Title: Homo sapiens Galactose-3-O-sulfotransferase 2 (GAL3ST2)

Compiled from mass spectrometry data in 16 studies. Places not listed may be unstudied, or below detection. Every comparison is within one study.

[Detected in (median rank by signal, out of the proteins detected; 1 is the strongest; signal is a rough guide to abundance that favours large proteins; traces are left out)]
- colon goblet cells: no. 1800 of 6800 (1 study)
- rectal cancer: no. 2400 of 4000 (1 study)
- colorectal tumor: no. 3800 of 10000 (1 study)
- colorectal adenoma: no. 3100 of 6300 (2 studies, 2700 to 3500)
- GP2d cells: no. 3100 of 6200 (1 study)
- nasal epithelium ALI culture: no. 2900 of 4300 (1 study)
- colon: no. 3000 of 4500 (2 studies, 2900 to 3100)
- transplanted colon organoids: no. 3100 of 4700 (1 study)
- patient-derived tumoroids: no. 3800 of 6600 (1 study)
- SW1463 cells: no. 4400 of 8600 (1 study)
- MCF7 cells: no. 4400 of 7600 (2 studies, 4000 to 4800)
- colon organoids: no. 4400 of 7500 (1 study)
- DLD-1 cells: no. 5200 of 9300 (2 studies, 4700 to 5800)

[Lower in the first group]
- long-term estrogen-deprived (LTED) vs parental, both serum-starved and unstimulated [human MCF7 breast cancer cells]: quantified only in parental 0 min (n=3)
- tamoxifen-resistant (TAMR) vs parental, both serum-starved and unstimulated [human MCF7 breast cancer cells]: quantified only in parental 0 min (n=3)
- long-term estrogen-deprived (LTED) cells in their own estrogen-free medium vs parental cells in normal medium [human MCF7 breast cancer cells]: quantified only in parental (n=3)
- long-term estrogen deprivation vs parental regular medium [human MCF7 breast cancer cells]: 20x (n=3)
- hypoxia vs normoxia, both at pH 6.4 [human SW1222 colorectal cancer cells]: 2.1x (n=3)
- acidic pH 6.4 vs pH 7.4, both in hypoxia [human SW1222 colorectal cancer cells]: 1.7x (n=3)